TG 64:11

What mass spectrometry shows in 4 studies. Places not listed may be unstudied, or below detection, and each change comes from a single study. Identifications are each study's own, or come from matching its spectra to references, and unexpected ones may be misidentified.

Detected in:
- Hep3B cells (Homo sapiens) | 1 study
- kidney (Mus musculus) | 1 study
- liver (Mus musculus) | 1 study

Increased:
- oleic acid (24 h) vs basal medium, in wild-type PNPLA3 cells [human Hep3B cells expressing wild-type PNPLA3]: 5.5-fold (n=12)

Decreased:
- lauric acid-rich diet vs normal chow, both with vehicle [plasma of female mice with experimental autoimmune encephalomyelitis]: 7.5-fold (n=9)